# Rnd1, Rho-related GTP-binding protein Rho6 in Mus musculus

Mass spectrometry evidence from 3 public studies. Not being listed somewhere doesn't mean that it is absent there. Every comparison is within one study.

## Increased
• mouse Hepa1-6 hepatoma cells | 6-AN/Cys@ZIF-8 (24 h) vs untreated | 4-fold (n=4)
• livers of adult female mice after 24 h fasting | hepatocyte Tsc1 knockout vs wild type | 1.4-fold (n=4)
• quiescent primary lung fibroblasts from mice, grown to confluence in culture | 450 mOsm/l medium vs 350 mOsm/l control, both at 37 °C | 1.3-fold (n=2)